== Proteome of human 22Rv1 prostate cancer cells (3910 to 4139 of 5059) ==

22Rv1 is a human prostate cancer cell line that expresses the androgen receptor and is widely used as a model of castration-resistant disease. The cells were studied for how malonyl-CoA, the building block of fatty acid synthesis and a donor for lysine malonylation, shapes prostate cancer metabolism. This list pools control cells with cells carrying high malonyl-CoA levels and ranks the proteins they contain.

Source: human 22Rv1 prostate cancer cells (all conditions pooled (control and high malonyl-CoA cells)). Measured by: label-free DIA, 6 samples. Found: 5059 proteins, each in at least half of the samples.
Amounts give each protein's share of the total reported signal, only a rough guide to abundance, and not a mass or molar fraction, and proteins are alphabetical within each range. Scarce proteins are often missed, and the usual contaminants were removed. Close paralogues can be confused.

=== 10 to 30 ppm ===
Isobutyryl-CoA dehydrogenase, mitochondrial (ACAD8); Adipose-secreted signaling protein (ADISSP); ATPase family gene 2 protein homolog B (AFG2B); Delta-1-pyrroline-5-carboxylate dehydrogenase, mitochondrial (ALDH4A1); Dol-P-Glc:Glc(2)Man(9)GlcNAc(2)-PP-Dol alpha-1,2-glucosyltransferase (ALG10B/ALG10); Dol-P-Man:Man(5)GlcNAc(2)-PP-Dol alpha-1,3-mannosyltransferase (ALG3); Rho GTPase-activating protein 21 (ARHGAP21); Rho guanine nucleotide exchange factor 18 (ARHGEF18); ADP-ribosylation factor-like protein 2-binding protein (ARL2BP); ADP-ribosylation factor-like protein 3 (ARL3); Actin-related protein 2/3 complex subunit 1A (ARPC1A).
Copper transport protein ATOX1 (ATOX1); Phospholipid-transporting ATPase IH (ATP11A); BAG family molecular chaperone regulator 1 (BAG1); BAG family molecular chaperone regulator 5 (BAG5); Bromodomain adjacent to zinc finger domain protein 1A (BAZ1A); Breast cancer anti-estrogen resistance protein 3 (BCAR3); BCL-6 corepressor (BCOR); Dehydrogenase/reductase SDR family member 6 (BDH2); Protein bicaudal C homolog 1 (BICC1); Integrator complex assembly factor BRAT1 (BRAT1); Protein Njmu-R1 (C17orf75).
Uncharacterized protein C19orf47 (C19orf47); UPF0598 protein C8orf82 (C8orf82); Adenylyl cyclase-associated protein 2 (CAP2); Caspase recruitment domain-containing protein 14 (CARD14); Capping protein, Arp2/3 and myosin-I linker protein 2 (CARMIL2); Caspase-7 (CASP7); E3 ubiquitin-protein ligase Hakai (CBLL1); Coiled-coil domain-containing protein 93 (CCDC93); Cyclin-Y (CCNY); Vacuolar fusion protein CCZ1 homolog (CCZ1/CCZ1B); CD82 antigen (CD82).
Cdc42 effector protein 1 (CDC42EP1); Cdc42 effector protein 4 (CDC42EP4); Cyclin-dependent kinase 13 (CDK13); Threonylcarbamoyladenosine tRNA methylthiotransferase (CDKAL1); Cyclin-dependent kinase inhibitor 1B (CDKN1B); Cell surface hyaluronidase CEMIP2 (CEMIP2); Centrosomal protein of 164 kDa (CEP164); Ceramide synthase 6 (CERS6); Charged multivesicular body protein 6 (CHMP6); CDGSH iron-sulfur domain-containing protein 3, mitochondrial (CISD3); Contactin-associated protein 1 (CNTNAP1).
Cytochrome c oxidase assembly protein COX11, mitochondrial (COX11); Cellular retinoic acid-binding protein 2 (CRABP2); Coxsackievirus and adenovirus receptor (CXADR); Cytochrome b-245 chaperone 1 (CYBC1); Dihydrofolate reductase (DHFR); tRNA-dihydrouridine(20) synthase [NAD(P)+]-like (DUS2); Protein EFR3 homolog A (EFR3A); Epidermal growth factor-like protein 7 (EGFL7); Etoposide-induced protein 2.4 homolog (EI24); eIF-2-alpha kinase GCN2 (EIF2AK4); ELMO domain-containing protein 2 (ELMOD2).
Epidermal growth factor receptor substrate 15-like 1 (EPS15L1); DNA repair endonuclease XPF (ERCC4); Glycosaminoglycan xylosylkinase (FAM20B); Protein FAM234A (FAM234A); Protein FAM83B (FAM83B); Fibrillin-1 (FBN1); F-box only protein 38 (FBXO38); Ketosamine-3-kinase (FN3KRP); Fibronectin type III and SPRY domain-containing protein 1 (FSD1); GA-binding protein subunit beta-1 (GABPB1); GRIP and coiled-coil domain-containing protein 1 (GCC1).
Geranylgeranyl pyrophosphate synthase (GGPS1); Golgi pH regulator B (GPR89B/GPR89A); Protein HGH1 homolog (HGH1); HMG domain-containing protein 4 (HMGXB4); Heme oxygenase 1 (HMOX1); Inactive hydroxysteroid dehydrogenase-like protein 1 (HSDL1); Interferon-induced protein with tetratricopeptide repeats 5 (IFIT5); Immunoglobulin superfamily member 3 (IGSF3); Inositol polyphosphate 5-phosphatase K (INPP5K); Integrator complex subunit 12 (INTS12); Integrator complex subunit 2 (INTS2).
Probable JmjC domain-containing histone demethylation protein 2C (JMJD1C); Katanin p80 WD40 repeat-containing subunit B1 (KATNB1); Uncharacterized protein KIAA1143 (KIAA1143); Kinesin-like protein KIF3B (KIF3B); Ragulator complex protein LAMTOR1 (LAMTOR1); Ragulator complex protein LAMTOR5 (LAMTOR5); LIM domain-containing protein 1 (LIMD1); Mitochondrial assembly of ribosomal large subunit protein 1 (MALSU1); MAP7 domain-containing protein 3 (MAP7D3); Target of rapamycin complex 2 subunit MAPKAP1 (MAPKAP1); Muscleblind-like protein 2 (MBNL2).
Mediator of RNA polymerase II transcription subunit 21 (MED21); Mediator of RNA polymerase II transcription subunit 4 (MED4); Mediator of RNA polymerase II transcription subunit 9 (MED9); Methyltransferase-like 26 (METTL26); Alpha-1,6-mannosyl-glycoprotein 2-beta-N-acetylglucosaminyltransferase (MGAT2); E3 ubiquitin-protein ligase Midline-1 (MID1); Multiple inositol polyphosphate phosphatase 1 (MINPP1); Muskelin (MKLN1); Large ribosomal subunit protein bL33m (MRPL33); Metallothionein-2 (MT2A/MT1X/MT1G); Mevalonate kinase (MVK).
Kinetochore protein NDC80 homolog (NDC80); Protein NEDD1 (NEDD1); Nuclear factor 1 A-type (NFIA/NFIX); Nucleoside diphosphate kinase homolog 7 (NME7); Atrial natriuretic peptide receptor 3 (NPR3); COUP transcription factor 2 (NR2F2/NR2F1); Nuclear receptor-binding protein (NRBP1); Nurim (NRM); Histone-lysine N-methyltransferase NSD3 (NSD3); 5'-nucleotidase domain-containing protein 2 (NT5DC2); NAD-capped RNA hydrolase NUDT12 (NUDT12).
Acyl-coenzyme A diphosphatase NUDT19 (NUDT19); Bis(5'-nucleosyl)-tetraphosphatase [asymmetrical] (NUDT2); Protein PALS2 (PALS2); Pannexin-1 (PANX1); Poly(ADP-ribose) glycohydrolase (PARG); Proprotein convertase subtilisin/kexin type 9 (PCSK9); PDZ domain-containing protein 11 (PDZD11); Phosphatase and actin regulator 4 (PHACTR4); PHD finger protein 14 (PHF14); Plexin-D1 (PLXND1); DNA polymerase epsilon catalytic subunit A (POLE).
DNA-directed RNA polymerase III subunit RPC10 (POLR3K); Serine/threonine-protein phosphatase 4 regulatory subunit 3B (PPP4R3B); Ras GTPase-activating protein nGAP (RASAL2); RNA-binding protein 4B (RBM4B); RNA-binding motif, single-stranded-interacting protein 2 (RBMS2); Retinol dehydrogenase 13 (RDH13); Retinol dehydrogenase 14 (RDH14); MHC class II regulatory factor RFX1 (RFX1); mRNA-capping enzyme (RNGTT); Lysine-specific demethylase RSBN1L (RSBN1L); Serine/Arginine-related protein 53 (RSRC1).
Sterile alpha motif domain-containing protein 1 (SAMD1); Sterile alpha motif domain-containing protein 9 (SAMD9); SR-related and CTD-associated factor 4 (SCAF4); Secretory carrier-associated membrane protein 1 (SCAMP1); Splicing regulator SDE2 (SDE2); Septin-8 (SEPTIN8); Signal-induced proliferation-associated 1-like protein 1 (SIPA1L1); NAD-dependent protein deacylase sirtuin-5, mitochondrial (SIRT5); Natural resistance-associated macrophage protein 2 (SLC11A2); Mothers against decapentaplegic homolog 4 (SMAD4); SWI/SNF-related matrix-associated actin-dependent regulator of chromatin subfamily A member 1 (SMARCA1).
Histone-lysine N-methyltransferase SMYD3 (SMYD3); Smad nuclear-interacting protein 1 (SNIP1); Sorting nexin-8 (SNX8); Signal peptidase complex subunit 3 (SPCS3); Protein Spindly (SPDL1); Cytospin-A (SPECC1L); Steroid receptor RNA activator 1 (SRA1); SLIT-ROBO Rho GTPase-activating protein 2 (SRGAP2/SRGAP2B/SRGAP2C); Protein phosphatase Slingshot homolog 3 (SSH3); Cohesin subunit SA-1 (STAG1); Syntaxin-12 (STX12).
Sin3 histone deacetylase corepressor complex component SDS3 (SUDS3); Sulfotransferase 1A1 (SULT1A1/SULT1A2); Polycomb protein SUZ12 (SUZ12); Protein TASOR (TASOR); Deoxyribonuclease TATDN3 (TATDN3); TBC1 domain family member 10B (TBC1D10B); F-box-like/WD repeat-containing protein TBL1X (TBL1X); Transcription factor AP-4 (TFAP4); Transmembrane protein 65 (TMEM65); TATA element modulatory factor (TMF1); Torsin-4A (TOR4A).
Tumor protein D53 (TPD52L1); E3 ubiquitin-protein ligase TRIM32 (TRIM32); tRNA-splicing endonuclease subunit Sen34 (TSEN34); Tumor susceptibility gene 101 protein (TSG101); Tetratricopeptide repeat protein 33 (TTC33); Thioredoxin domain-containing protein 9 (TXNDC9); Peroxisomal leader peptide-processing protease (TYSND1); Ubiquitin carboxyl-terminal hydrolase 13 (USP13); Ubiquitin carboxyl-terminal hydrolase 22 (USP22); rRNA-processing protein UTP23 homolog (UTP23); Vacuolar protein sorting-associated protein 18 homolog (VPS18).
VPS35 endosomal protein-sorting factor-like (VPS35L); WD repeat domain phosphoinositide-interacting protein 3 (WDR45B); tRNA (34-2'-O)-methyltransferase regulator WDR6 (WDR6); Splicing factor YJU2 (YJU2); Zinc finger and BTB domain-containing protein 7A (ZBTB7A); Abscission/NoCut checkpoint regulator (ZFYVE19); Zinc finger protein 143 (ZNF143); Zinc finger protein 512 (ZNF512); Zinc finger protein 629 (ZNF629).

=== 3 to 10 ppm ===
Actin-related protein 5 (ACTR5); Acireductone dioxygenase (ADI1); Arylsulfatase B (ARSB); Splicing factor Cactin (CACTIN); Guided entry of tail-anchored proteins factor CAMLG (CAMLG); Coiled-coil and C2 domain-containing protein 1A (CC2D1A); Coiled-coil domain-containing protein 18 (CCDC18); Cyclin-dependent kinase 5 (CDK5); Centromere protein H (CENPH); Chromodomain-helicase-DNA-binding protein 7 (CHD7); NADPH-dependent 3-demethoxyubiquinone 3-hydroxylase, mitochondrial (COQ7); DEP domain-containing protein 7 (DEPDC7); Diacylglycerol kinase alpha (DGKA); Probable ATP-dependent RNA helicase DHX40 (DHX40); Dedicator of cytokinesis protein 7 (DOCK7); F-box only protein 30 (FBXO30); Golgi to ER traffic protein 4 homolog (GET4); HEAT repeat-containing protein 5A (HEATR5A); Hereditary hemochromatosis protein (HFE); Histamine N-methyltransferase (HNMT); Estradiol 17-beta-dehydrogenase 11 (HSD17B11); Integrator complex subunit 4 (INTS4); Lysosomal acid lipase/cholesteryl ester hydrolase (LIPA); LIM and cysteine-rich domains protein 1 (LMCD1); Leucine-rich repeat-containing protein 40 (LRRC40); MAP kinase-activating death domain protein (MADD); Menin (MEN1).
Protein MMP24OS (MMP24OS); Large ribosomal subunit protein uL18m (MRPL18); Myc proto-oncogene protein (MYC); H/ACA ribonucleoprotein complex non-core subunit NAF1 (NAF1); Histone-lysine N-methyltransferase NSD2 (NSD2); Pentatricopeptide repeat-containing protein 2, mitochondrial (PTCD2); E3 ubiquitin-protein ligase RAD18 (RAD18); RAB11-binding protein RELCH (RELCH); Syndecan-2 (SDC2); Serine hydroxymethyltransferase, cytosolic (SHMT1); Sodium-dependent neutral amino acid transporter B(0)AT2 (SLC6A15); Terminal nucleotidyltransferase 4B (TENT4B); Mitochondrial import inner membrane translocase subunit Tim17-B (TIMM17B); Trinucleotide repeat-containing gene 6B protein (TNRC6B); Three-prime repair exonuclease 1 (TREX1); tRNA (adenine(58)-N(1))-methyltransferase, mitochondrial (TRMT61B); WD repeat-containing protein 89 (WDR89); Zinc finger protein 331 (ZNF331).